Hdac8, Histone deacetylase 8 in Mus musculus

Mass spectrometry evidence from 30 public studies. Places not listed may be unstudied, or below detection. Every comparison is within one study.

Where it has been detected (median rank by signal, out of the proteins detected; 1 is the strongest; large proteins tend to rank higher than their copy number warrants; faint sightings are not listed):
  γδT17 cells  rank 2500 of 6100 (1 study)
  Th2 cells  rank 3200 of 7200 (1 study)
  bone marrow pro/pre-B cells  rank 2600 of 4200 (1 study)
  IMG microglial cells  rank 3800 of 7700 (2 studies, 2700 to 4800)
  CD8+ T cells  rank 3700 of 7100 (3 studies, 3200 to 4700)
  embryo head  rank 3900 of 7400 (1 study)
  calvarial osteoblasts  rank 3300 of 4800 (1 study)
  astrocytes  rank 4100 of 6800 (2 studies, 4000 to 4200)
  C2C12 cells  rank 4400 of 7200 (1 study)
  embryonic fibroblasts  rank 5100 of 8800 (1 study)
  B cells  rank 4700 of 7000 (2 studies, 4500 to 4900)
  MIN6 cells  rank 5200 of 8300 (1 study)
  blood progenitor cells  rank 5400 of 8300 (1 study)
  ovary  rank 5500 of 7900 (1 study)

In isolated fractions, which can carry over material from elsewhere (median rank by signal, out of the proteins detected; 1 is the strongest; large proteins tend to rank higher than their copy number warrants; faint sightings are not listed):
  bone marrow, cytoplasm  rank 1800 of 7300 (1 study)

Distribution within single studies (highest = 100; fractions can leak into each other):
  fractions of neural stem cells: cytosol 100, whole 55, nucleus 4
  cerebellum 100, tectum 65, striatum 46, olfactory bulb 43, down to frontal cortex 38

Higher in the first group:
  MYCi361 vs untreated, both activated [primary B cells from mouse lymph nodes]: 1.9x (n=3)
  anti-CD40 + IL-4 (40 h) vs naive [B cells purified from lymph nodes of adult C57BL/6 mice]: 1.5x (n=3)
  quizartinib (24 h) vs untreated [mouse Ba/F3 cells expressing FLT3-ITD with the insertion in the juxtamembrane domain]: 2.2x (n=4)
  GATA-2 -77 enhancer mutant vs wild type [FACS-sorted blood progenitor cells from mice]: 1.6x (n=3)
  Usp30 knockout vs wild type, IL-2 maintained [in vitro activated cytotoxic T lymphocytes from mouse, maintained in IL-2]: 1.8x (n=4)
  72 h of epiblast-like cell induction vs untreated [mouse embryonic stem cells (E14TG2a) differentiated towards epiblast-like cells]: 1.5x (n=4)

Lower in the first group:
  Myc knockout vs control [splenic follicular B cells from mice, sorted and activated in culture with anti-IgM and IL-4 for 24 h]: 1.6x (n=3)
  activated vs naive [primary B cells from mouse lymph nodes]: 1.8x (n=3)
  CD3/CD28 activation for 48 h vs non-stimulated, empty vector [primary CD4+ T cells from mice transduced with an empty vector]: 2x (n=4)
  CD3/CD28 stimulation for 48 h vs not stimulated, Foxk1 knockout [CD8+ T cells from wild-type mice]: 1.6x (n=4)
  4 weeks vs 1 week of age [kidney of C57BL/6J mice]: 2.1x (n=10)
  P0 vs E17 [neocortex lysate of CD-1 mice]: 2.1x (n=3)

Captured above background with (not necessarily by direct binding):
  GFP-N-WASP pull-down vs GFP alone, both unstimulated for 15 min [GFP-Trap pull-downs from N-WASP CRISPR knockout mouse KPC pancreatic cancer cells stably expressing GFP or GFP-N-WASP]: 2.4x (n=3)

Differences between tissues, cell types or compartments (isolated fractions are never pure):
  cerebellum vs frontal cortex [Mus musculus]: 2.5x higher (n=8)
  nucleus vs whole cell input [mouse neural stem cells]: 13x lower (n=4)
  nucleus vs cytosol [mouse neural stem cells]: 24x lower (n=4)